Suv39h2, Histone-lysine N-methyltransferase SUV39H2 in Mus musculus

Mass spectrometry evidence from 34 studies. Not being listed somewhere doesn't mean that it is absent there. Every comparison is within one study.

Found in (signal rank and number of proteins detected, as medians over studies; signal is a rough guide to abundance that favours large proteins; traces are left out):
* spermatogonia  no. 2900 of 5900 (2 studies, 1700 to 4100)
* spermatocytes  no. 3400 of 7000 (1 study)
* retinal progenitor cells  no. 2800 of 4700 (1 study)
* testis  no. 4700 of 9600 (2 studies, 4000 to 5400)
* retina  no. 4100 of 6900 (2 studies, 2800 to 5300)
* CGR8 cells  no. 3900 of 6000 (1 study)
* pluripotent stem cells  no. 4300 of 7000 (1 study)
* embryonic fibroblasts  no. 4600 of 7700 (3 studies, 2500 to 5300)
* posterior presomitic mesoderm  no. 4600 of 7400 (1 study)
* lymph node T cells  no. 4600 of 7000 (1 study)
* embryonic stem cells  no. 4600 of 7000 (6 studies, 2500 to 5000)
* anterior presomitic mesoderm  no. 4800 of 7500 (1 study)
* round spermatids  no. 4700 of 7000 (1 study)
* somites  no. 4900 of 7500 (1 study)
* IMG microglial cells  no. 5100 of 7300 (1 study)
* hepatoma cells  no. 5700 of 8600 (1 study)

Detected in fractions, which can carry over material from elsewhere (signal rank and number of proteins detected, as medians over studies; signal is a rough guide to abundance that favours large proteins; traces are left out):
* embryonic stem cells, chromatin  no. 560 of 4200 (3 studies, 530 to 960)
* pluripotent stem cells, chromatin  no. 1100 of 5600 (1 study)
* embryonic stem cells, mitotic chromosomes  no. 880 of 3100 (1 study)

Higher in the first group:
* activated vs naive — primary B cells from mouse lymph nodes — 2.6× (n=3)
* TLR9 ligand added vs none, in wild-type B cells stimulated with anti-IgM and anti-CD40 — splenic CD23+ B cells from mice, purified and stimulated in vitro — 1.4× (n=4)
* TLR9 ligand added vs none, in Rock1 knockout B cells stimulated with anti-IgM and anti-CD40 — splenic CD23+ B cells from mice, purified and stimulated in vitro — 1.3× (n=4)
* anti-IgM + anti-CD40 + IL-4 (40 h) vs naive — B cells purified from lymph nodes of adult C57BL/6 mice — 2.6× (n=3)
* anti-IgM + IL-4 (40 h) vs naive — B cells purified from lymph nodes of adult C57BL/6 mice — 2.2× (n=3)
* CRM12 C. rodentium-attached cells (6 dpi) vs uninfected — EpCAM+ colonic epithelial cells sorted from distal colon of C57BL/6 mice — 1.3× (n=3)
* 72 h of epiblast-like cell induction vs untreated — mouse embryonic stem cells (E14TG2a) differentiated towards epiblast-like cells — 1.7× (n=4)
* 2iL to serum/LIF for 7 days vs 2iL — mouse E14Tg2a embryonic stem cells — 1.8× (n=3)
* osmotic stress (sucrose 450 mosm/L, 24 h) vs control medium, both mock transfected — mouse embryonic fibroblast (MEF) cells — 2.3× (n=5)
* osmotic stress (sucrose 450 mosm/L, 24 h) vs control medium, both Bpgm knockdown — mouse embryonic fibroblast (MEF) cells — 4.3× (n=5)

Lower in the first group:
* tirapazamine-resistant subline (kept in 5 µM tirapazamine) vs parental line — mouse MH22a hepatoma cells — 1.3× (n=3)
* early pachytene vs zygotene spermatocytes — sorted male germ cells from mouse testis — 1.6× (n=3)

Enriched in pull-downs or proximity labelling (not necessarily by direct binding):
* flow-sorted mitotic chromosomes vs mitotic lysate pellet — mitotic lysate pellet of metaphase-arrested mouse E14Tg2a embryonic stem cells — 5.5× (n=3)
* H3K9me3-targeted ProtA-Turbo vs IgG-targeted control, in Suv39h wild-type cells — streptavidin pull-downs after antibody-targeted ProtA-Turbo biotinylation in mouse embryonic stem cells — 2.6× (n=2)

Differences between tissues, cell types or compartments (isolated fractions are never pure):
* nucleus vs whole cell input — mouse neural stem cells — 5.9× higher (n=4)
* nucleus vs cytosol — mouse neural stem cells — 5.4× higher (n=4)

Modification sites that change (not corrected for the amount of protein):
* S448 phosphorylation (Q9EQQ0): 72 h of epiblast-like cell induction vs untreated — mouse embryonic stem cells (E14TG2a) differentiated towards epiblast-like cells — 4.9× higher (n=4)
* S451 phosphorylation (Q9EQQ0): 72 h of epiblast-like cell induction vs untreated — mouse embryonic stem cells (E14TG2a) differentiated towards epiblast-like cells — 5× higher (n=4)
* S455 phosphorylation (Q9EQQ0): Ybx1 shRNA knockdown vs non-targeting shRNA — mouse Ba/F3 pro-B cells expressing JAK2 V617F — 1.5× lower (n=4)